**Arabidopsis thaliana PDIL1-4 – Protein disulfide isomerase-like 1-4**

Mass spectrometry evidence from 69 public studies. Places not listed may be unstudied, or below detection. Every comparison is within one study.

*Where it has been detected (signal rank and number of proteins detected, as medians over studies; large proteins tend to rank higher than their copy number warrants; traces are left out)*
leaf epidermis; #200 of 3700 (1 study)
leaf epidermis (Arabidopsis thaliana with Fusarium graminearum); #220 of 3600 (1 study)
cell suspension culture; #300 of 4800 (1 study)
root; #400 of 4800 (7 studies, 200 to 720)
embryo; #260 of 1900 (1 study)
cultured cells; #380 of 3500 (3 studies, 300 to 750)
leaf trichomes; #230 of 940 (1 study)
dry seed; #430 of 2800 (1 study)
mature pollen; #620 of 3700 (1 study)
whole plant; #710 of 4800 (4 studies, 510 to 1200)
seed; #390 of 1400 (3 studies, 300 to 1200)
seedling; #670 of 3900 (20 studies, middle half 430 to 880)
shoot; #780 of 4400 (5 studies, 440 to 1100)
leaf; #660 of 2300 (16 studies, middle half 520 to 920)
rosette; #1100 of 3100 (4 studies, 650 to 1400)
seedling (Arabidopsis thaliana with Actinacidiphila bryophytorum); #1200 of 2400 (1 study)
seedling (Arabidopsis thaliana with Actinacidiphila cocklensis); #1300 of 2400 (1 study)

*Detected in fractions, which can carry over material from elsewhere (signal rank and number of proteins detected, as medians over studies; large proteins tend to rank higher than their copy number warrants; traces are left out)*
cell suspension culture, soluble fraction; #450 of 6000 (1 study)
hypocotyl, cytosol; #320 of 2900 (1 study)
seedling, heat-stable proteome; #160 of 650 (1 study)
seed, monosomes; #580 of 6300 (1 study)
leaf, Golgi apparatus; #210 of 730 (1 study)
cotyledon, soluble fraction; #340 of 1800 (1 study)
hypocotyl, membranes; #240 of 910 (1 study)
leaf, membranes; #450 of 2600 (1 study)
seed, polysomes; #650 of 5300 (1 study)

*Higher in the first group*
rosette leaves of Arabidopsis thaliana Col-0 plants | combined high light and chilling stress (72 h) vs control conditions, in Col-0 | 1.7-fold (n=3)
leaves of 28-day-old Arabidopsis thaliana plants | pNHP1 line vs wild type | 2.5-fold (n=3)
leaves of 28-day-old Arabidopsis thaliana plants | pNHP2 line vs wild type | 2.5-fold (n=3)
seeds of Arabidopsis thaliana accession Cvi-0 vs seeds of Arabidopsis thaliana accession Col-0 | Cvi-0 vs Col-0, imbibed seeds, monosomal fraction | 3.6-fold (n=3)

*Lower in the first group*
whole seedlings of Arabidopsis thaliana Col-0 grown 3 days in the dark | 72 h white light vs 0 h (etiolated) | 1.6-fold (n=3)